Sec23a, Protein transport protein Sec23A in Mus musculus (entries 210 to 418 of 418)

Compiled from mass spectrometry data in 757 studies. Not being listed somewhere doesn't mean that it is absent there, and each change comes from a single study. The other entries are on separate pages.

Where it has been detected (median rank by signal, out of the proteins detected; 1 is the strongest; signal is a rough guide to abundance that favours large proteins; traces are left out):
• cultured microglia | no. 1900 of 7000 (1 study)
• liver-recruited macrophages | no. 1500 of 4600 (1 study)
• pancreatic cancer cells | no. 1900 of 7100 (1 study)
• Th17 cells | no. 1500 of 4600 (2 studies, 1300 to 1700)
• glomerulus | no. 1500 of 4200 (5 studies, 760 to 2300)
• cortex | no. 1500 of 4200 (3 studies, 1200 to 2800)
• MEF cells | no. 1600 of 5100 (1 study)
• dentate gyrus | no. 1400 of 3800 (2 studies)
• bone marrow-derived macrophages | no. 1700 of 5600 (10 studies, middle half 1600 to 1900)
• suprachiasmatic nucleus | no. 890 of 1500 (1 study)
• naive CD4+ T cells | no. 1500 of 4200 (2 studies, 1400 to 1600)
• gastrocnemius muscle | no. 1300 of 3100 (6 studies, 940 to 1500)
• lineage-negative bone marrow cells | no. 1500 of 4000 (1 study)
• blood basophils | no. 1500 of 3700 (1 study)
• alveolar macrophages | no. 1500 of 4000 (1 study)
• reticulocytes | no. 1200 of 2500 (1 study)
• γδT17 cells | no. 1900 of 6100 (1 study)
• EpH4 cells | no. 1000 of 1800 (1 study)
• astrocytes | no. 2000 of 6800 (2 studies, 1100 to 2900)
• natural killer cells | no. 1700 of 4600 (1 study)
• activated B cells | no. 2100 of 7800 (2 studies, 1200 to 3100)
• blood progenitor cells | no. 2300 of 8300 (1 study)
• AML12 cells | no. 1500 of 3900 (2 studies, 1500 to 1600)
• bone marrow | no. 1700 of 4400 (4 studies, 1600 to 1800)
• hippocampal slice culture | no. 1000 of 1800 (1 study)
• frontal cortex | no. 1800 of 5400 (2 studies, 1200 to 2400)
• kidney medullary cells | no. 1600 of 4200 (1 study)
• kidney tubules | no. 1900 of 6100 (2 studies, 1800 to 2100)
• Pfa1 cells | no. 1600 of 4100 (1 study)
• spermatogonia | no. 1900 of 5900 (2 studies, 1400 to 2500)
• activated splenocytes | no. 1800 of 5000 (1 study)
• pluripotent stem cells | no. 2100 of 7000 (1 study)
• spleen B cells | no. 2000 of 5900 (2 studies, 1600 to 2400)
• rectus femoris muscle | no. 1300 of 2700 (1 study)
• cortical GFP-negative cells | no. 1600 of 3900 (2 studies, 1400 to 1900)
• inhibitory forebrain neurons | no. 1600 of 3800 (1 study)
• bone marrow monocytes | no. 1700 of 4100 (1 study)
• bone marrow neutrophils | no. 1700 of 4000 (3 studies, 1700 to 2300)
• adipose tissue | no. 2100 of 6500 (1 study)
• naive CD8+ T cells | no. 1800 of 4700 (2 studies, 1500 to 2100)
• metaphase II oocytes | no. 1100 of 1600 (1 study)
• CD4+ T cells | no. 2300 of 7100 (7 studies, 1900 to 2600)
• T cells | no. 2200 of 6800 (2 studies, 1700 to 2800)
• circle of Willis | no. 1700 of 4000 (1 study)
• Pfa1 embryonic fibroblasts | no. 1400 of 2800 (1 study)
• BV-2 cells | no. 2100 of 6000 (5 studies, 1400 to 4000)
• RAW264.7 cells | no. 2000 of 5300 (3 studies, 1900 to 2800)
• cerebrospinal fluid | no. 1400 of 2800 (1 study)
• lung tumor-derived cells | no. 1200 of 1800 (1 study)
• ML-1 cells | no. 2300 of 7000 (1 study)
• ventral tegmental area | no. 1600 of 3200 (1 study)
• embryonic stem cells | no. 2000 of 5000 (24 studies, middle half 1800 to 2500)
• IMG microglial cells | no. 2500 of 7700 (2 studies, 2500 to 2600)
• kidney (Mus musculus with Mouse kidney parvovirus) | no. 1300 of 2100 (1 study)
• mixed forebrain culture | no. 1700 of 3300 (1 study)
• peritoneal exudate cells | no. 2000 of 4700 (1 study)
• Hoxb8-derived neutrophils | no. 1800 of 3900 (1 study)
• spleen T cells | no. 1700 of 3300 (1 study)
• Purkinje cells | no. 1500 of 2600 (1 study)
• colon epithelium (Mus musculus with Citrobacter rodentium) | no. 2400 of 6300 (1 study)
• CD8+ T cells | no. 2500 of 6700 (12 studies, middle half 2000 to 2900)
• Hoxb8 progenitor cells | no. 2100 of 4800 (1 study)
• immortalized bone marrow-derived macrophages | no. 2200 of 5100 (3 studies, 1600 to 2400)
• E0771 cells | no. 2400 of 6000 (1 study)
• splenic red pulp macrophages | no. 2500 of 6400 (1 study)
• osteoclasts | no. 1800 of 3400 (1 study)
• preMegE bone marrow progenitors | no. 2000 of 4200 (1 study)
• retinal progenitor cells | no. 2200 of 4700 (1 study)
• BMA3.1A7 cells | no. 2300 of 5500 (1 study)
• mammary tumor cells | no. 1600 of 2700 (1 study)
• medial prefrontal cortex | no. 1600 of 2400 (1 study)
• AML cells | no. 2400 of 5600 (1 study)
• bone marrow-derived dendritic cells | no. 1600 of 2600 (1 study)
• preCFU-E bone marrow progenitors | no. 2100 of 4400 (1 study)
• induced regulatory T cells | no. 2000 of 3800 (1 study)
• lymph node T cells | no. 2800 of 7000 (1 study)
• Ba/F3 cells | no. 2500 of 5300 (2 studies, 1900 to 3000)
• pancreatic ductal adenocarcinoma xenograft (Homo sapiens with Mus musculus) | no. 1800 of 2800 (1 study)
• bone marrow-derived dendritic cells (Mus musculus with Murine coronavirus) | no. 1700 of 2600 (1 study)
• calvaria | no. 2300 of 4600 (1 study)
• macrophages | no. 2600 of 5500 (2 studies, 2000 to 3100)
• leukemia stem cells | no. 2700 of 6100 (2 studies, 1700 to 3700)
• RAW264.7 cells (Mus musculus with Streptococcus suis) | no. 1900 of 2800 (1 study)
• hepatoma cells | no. 3300 of 8600 (1 study)
• hematopoietic progenitor cells | no. 2900 of 6600 (1 study)
• J774A.1 cells | no. 2700 of 5900 (1 study)
• bone marrow pro/pre-B cells | no. 2300 of 4200 (1 study)
• Hoxb8-derived macrophages | no. 2400 of 4300 (1 study)
• Hepa 1-6 cells | no. 2900 of 6100 (2 studies, 2700 to 3200)
• MIN6 cells | no. 2900 of 5600 (2 studies, 1600 to 4300)
• muscle-tendon junction | no. 2300 of 3400 (1 study)
• Y1 cells | no. 2300 of 3400 (1 study)
• submandibular gland | no. 2500 of 3900 (1 study)
• femur | no. 3200 of 6200 (1 study)
• sublingual gland | no. 2600 of 3900 (1 study)
• marginal zone B cells | no. 3000 of 4900 (1 study)
• splenic marginal zone B cells | no. 3000 of 4900 (1 study)
• forearm bone | no. 3500 of 6400 (1 study)
• pelvis | no. 3400 of 6100 (1 study)
• hippocampal graft (Homo sapiens with Mus musculus) | no. 3900 of 7600 (1 study)
• mast cells | no. 4300 of 6600 (1 study)

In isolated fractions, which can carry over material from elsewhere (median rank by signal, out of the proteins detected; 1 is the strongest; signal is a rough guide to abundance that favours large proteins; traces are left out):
• Engelbreth-Holm-Swarm sarcoma, extracellular matrix | no. 110 of 1600 (1 study)
• primary myoblasts, cytoplasm | no. 180 of 3800 (1 study)
• embryonic fibroblasts, membranes | no. 200 of 3700 (1 study)
• liver, extracellular matrix | no. 180 of 2800 (1 study)
• liver, extracellular vesicles | no. 190 of 1400 (1 study)
• intestinal organoids, mitochondria | no. 280 of 2700 (1 study)
• Matrigel, extracellular matrix | no. 120 of 460 (1 study)
• liver, cytoplasm | no. 460 of 6600 (1 study)
• embryonic fibroblasts, cytoplasm | no. 260 of 2000 (1 study)
• cortical neurons, membranes | no. 280 of 1900 (1 study)
• liver, post-nuclear supernatant | no. 430 of 3800 (1 study)
• liver, nuclear extract | no. 580 of 6500 (1 study)
• heart left ventricle, soluble fraction | no. 520 of 3800 (1 study)
• pancreas, extracellular matrix-enriched fraction | no. 300 of 1200 (1 study)
• fibroblasts, culture medium | no. 370 of 1900 (2 studies, 360 to 390)
• cortical cultures, culture medium | no. 440 of 2500 (1 study)
• retina, membranes | no. 600 of 4200 (1 study)
• dermal microvascular endothelial cells, extracellular vesicles | no. 540 of 3300 (1 study)
• cortical cultures, culture medium (Mus musculus with Human alphaherpesvirus 1) | no. 480 of 2600 (1 study)
• astrocytes, culture medium | no. 580 of 3400 (1 study)
• cerebral cortex, synaptoneurosomes | no. 960 of 8600 (1 study)
• bone marrow neutrophils, neutrophil extracellular traps (Mus musculus with SFTS virus) | no. 680 of 4200 (1 study)
• lung, nuclear extract | no. 900 of 7400 (1 study)
• cortical neuron soma, soma | no. 820 of 5800 (1 study)
• cerebral cortex, cytosol | no. 980 of 8200 (1 study)
• tail tendon, soluble fraction | no. 550 of 2600 (1 study)
• GT1-7 cells, mitochondria | no. 650 of 3400 (1 study)
• hippocampus, cytosol | no. 1000 of 7800 (1 study)
• C2C12 cells, cytoplasm | no. 960 of 6900 (1 study)
• cerebral cortex, synaptosomes | no. 960 of 6400 (2 studies, 750 to 1200)
• liver, membranes | no. 710 of 3500 (1 study)
• primary hepatocytes, culture medium | no. 660 of 2900 (1 study)
• striatum, synaptosomes | no. 1200 of 7800 (1 study)
• hippocampus, synaptosomes | no. 1100 of 6400 (2 studies, 870 to 1300)
• frontal cortex, synaptosomes | no. 740 of 3000 (1 study)
• bone marrow neutrophils, neutrophil extracellular traps | no. 930 of 4600 (1 study)
• brain, membranes | no. 950 of 4300 (2 studies, 620 to 1300)
• gastrocnemius muscle, soluble fraction | no. 1000 of 4300 (1 study)
• kidney, nuclear extract | no. 1400 of 7200 (1 study)
• embryonic stem cells, nucleus | no. 1100 of 4200 (1 study)
• brown adipocytes, mitochondria | no. 940 of 3200 (1 study)
• cortical neuron neurites, neurites | no. 1200 of 4500 (1 study)
• brain, synaptoneurosomes | no. 1300 of 4300 (1 study)
• brain microvessels, microvascular fragments | no. 1900 of 9100 (1 study)
• gonadal white adipocytes, culture medium | no. 1700 of 6900 (1 study)
• heart, membranes | no. 1500 of 4900 (1 study)
• bone marrow, membranes | no. 2100 of 8500 (1 study)
• bone marrow, cytoplasm | no. 2000 of 7300 (1 study)

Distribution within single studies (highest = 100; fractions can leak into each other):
• liver 100, kidney 45, brain 42
• liver 100, kidney 40, brain 40
• liver 100, gonadal adipose tissue 58, subcutaneous white adipose tissue 56, small intestine 52, down to heart 26
• fractions of neural stem cells: cytosol 100, whole 82, nucleus 38
• fractions of 4T1 cells: 2800 g pellet 100, large extracellular vesicles 92, small extracellular vesicles 39, blebbisomes 31, down to motile vesicles 16

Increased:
• angiotensin II infusion vs saline [aorta segments of adult male Apoe-/- mice]: 1.7x (n=48)
• angiotensin II infusion vs saline [aorta segments of adult male Ldlr-/- mice]: 1.7x (n=48)
• 24 h starvation vs untreated [cultured Kras-driven mouse cancer cells (PMXS vector control line)]: 1.3x (n=3)
• AGN192403 vs vehicle [anti-CD3-activated CD8 T cells from spleens of OT-I/Cas9 mice, expanded in culture]: 1.8x (n=3)
• Tmed10 knockout vs non-targeting control sgRNA [anti-CD3-activated CD8 T cells from spleens of OT-I/Cas9 mice, expanded in culture]: 2.5x (n=6)
• Cstb knockout vs wild type [cerebellar synaptosomes of postnatal day 14 mice]: 1.8x (n=5)
• DSS colitis day 80 vs healthy [decellularized extracellular matrix of colon from mice]: 2.1x (n=5)
• Beng50 vs untreated, wild-type cells [cultured mouse cells with wild-type ZNG1]: 13x (n=4)
• ZNG1 mutant vs wild type, both with Beng50 [cultured mouse cells with mutant ZNG1 vs cultured mouse cells with wild-type ZNG1]: 3.1x (n=4)
• 50 nM rapamycin (40 h) vs DMSO in Ctu1 knockout cells [mouse EPP2 pancreatic cancer cells with doxycycline-induced Cas9]: 1.5x (n=5)
• Bud23 knockout (Mck-Cre) vs Cre-negative littermate control [hearts of 26-day-old Bud23 fl/fl mice]: 1.5x (n=3)
• differentiated enterocyte-like state (Wnt inhibition with IWP-2) vs crypt-like state (Wnt stimulation with CHIR99021) [mini-gut organoids grown from mouse Lgr5+ intestinal stem cells in Matrigel]: 5x (n=3)
• differentiated (Wnt inhibition, IWP-2) vs crypt-like (Wnt stimulation, CHIR99021) [mini-gut organoids grown in Matrigel from mouse Lgr5+ intestinal stem cells]: 5x (n=3)
• DEN-induced tumor vs nontumor tissue of DEN-treated mice [mitochondria isolated from liver of adult C3H/HeJ mice]: 3.5x (n=9)
• bleomycin vs saline, in Vcan heterozygous mice [lung tissue of mice]: 1.9x (n=3)
• IgE, IL-4 and IL-33 vs untreated [cultured primary mouse mast cells]: 2x (n=4)
• Mfn2 knockout vs control, at 8 weeks [YFP-high sorted Purkinje neurons of mice]: 2.1x (n=3)
• Maea conditional knockout (Vav1-Cre) vs wild type [sorted blood reticulocytes of mice]: 1.6x (n=2)

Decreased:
• LPS + IL-4 stimulation vs naive [primary B cells from mouse lymph nodes, activated in culture]: 1.6x (n=3)
• activated vs naive [primary B cells from mouse lymph nodes]: 1.5x (n=3)
• anti-IgM (40 h) vs naive [B cells purified from lymph nodes of adult C57BL/6 mice]: 1.6x (n=3)
• anti-IgM + anti-CD40 (40 h) vs naive [B cells purified from lymph nodes of adult C57BL/6 mice]: 1.7x (n=3)
• blastocyst vs full-grown oocyte [blastocysts from C57BL/6J female x PWK/PhJ male mice, cultured in vitro from 8-cell embryos vs full-grown oocytes of C57BL/6J female mice]: 1.6x (n=2)
• wild-type C. rodentium-attached cells (6 dpi) vs uninfected [EpCAM+ colonic epithelial cells sorted from distal colon of C57BL/6 mice]: 1.9x (n=3)
• CRM12 C. rodentium-attached cells (6 dpi) vs uninfected [EpCAM+ colonic epithelial cells sorted from distal colon of C57BL/6 mice]: 2.2x (n=3)
• CYLD-deficient vs wild-type, day 4 of reprogramming [mouse embryonic fibroblasts and early iPSC colonies during reprogramming with Yamanaka factors]: 1.9x (n=3)
• Dmxl1 and Dmxl2 double knockout vs control sgRNA [conditioned Opti-MEM medium (secretome) of doxycycline-induced Cas9 mouse embryonic fibroblasts]: 2.1x (n=5)
• 72 h of epiblast-like cell induction vs untreated [mouse embryonic stem cells (E14TG2a) differentiated towards epiblast-like cells]: 1.6x (n=4)
• serum/LIF steady state vs 2iL ground state [mouse E14Tg2a embryonic stem cells]: 1.6x (n=3)
• epiblast-like stem cells (72 h) vs 2iL ground state [mouse E14Tg2a embryonic stem cells]: 1.6x (n=3)
• osmotic stress (sucrose 450 mosm/L, 24 h) vs control medium, both Bpgm knockdown [mouse embryonic fibroblast (MEF) cells]: 1.6x (n=5)
• valinomycin vs vehicle [mouse NIH-3T3 fibroblasts]: 2.5x (n=3)

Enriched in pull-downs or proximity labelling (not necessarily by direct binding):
• wild-type Cplx4 peptide pull-down vs SNARE-binding-deficient mutant Cplx4 peptide pull-down [Cplx4 peptide affinity purifications from detergent extracts of adult mouse retina]: 2.4x (n=6, technical repeats)
• Anxa1-Cre APEX2 pull-down vs Cre-negative control, Lrrk2 G2019S vehicle [streptavidin pull-downs of APEX2-biotinylated proteins from the substantia nigra pars compacta of adult mice with Anxa1-Cre-targeted dopamine neurons]: 5.3x (n=3)

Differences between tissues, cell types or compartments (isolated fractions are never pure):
• MoVes vs small EVs [extracellular vesicles from mouse 4T1 breast cancer cells]: 2.2x lower (n=3)
• MoVes vs large EVs [extracellular vesicles from mouse 4T1 breast cancer cells]: 6.5x lower (n=3)
• cerebellum vs hippocampus, males [Mus musculus synaptic membranes]: 2.7x higher (n=4)
• cTECs vs mTECs [Mus musculus]: 1.4x higher (n=3)
• dorsal spinal cord vs dorsal root ganglia [Mus musculus]: 1.7x lower (n=6)
• kidney vs liver, ZT4 [Mus musculus nuclear extract]: 2.7x lower (n=3)
• kidney vs liver, ZT7 [Mus musculus nuclear extract]: 2.6x lower (n=3)
• left atrium vs left ventricle [heart tissue of mice]: 1.9x higher (n=3)
• Lgr5-high cells vs Lgr5-low cells [Mus musculus]: 2.9x lower (n=12)
• liver vs brain [Mus musculus]: 2.4x higher (n=2)
• liver vs brain [Mus musculus]: 2.5x higher (n=2)
• lung vs liver [Mus musculus membranes]: 3.3x lower (n=3)
• lung vs liver, ZT7 [Mus musculus nuclear extract]: 2.5x lower (n=3)
• nucleus vs whole cell input [mouse neural stem cells]: 2.1x lower (n=4)
• nucleus vs cytosol [mouse neural stem cells]: 2.6x lower (n=4)
• sorted mast cells vs total peritoneal exudate cells [Mus musculus]: 2x higher (n=6)
• TIS vs parental cell lysate [Mus musculus T-cell blasts]: 3.5x higher (n=3)
• exosomes vs parental cell lysate [Mus musculus T-cell blasts]: 5.4x higher (n=3)
• TIS vs parental cell lysate [Mus musculus T-cell blasts]: 4.1x higher (n=3)
• tendon vs central muscle [soleus muscle of mice, dissected into parts]: 2.7x higher (n=4)
• tendon vs muscle-tendon junction [soleus muscle of mice, dissected into parts]: 2.5x higher (n=4)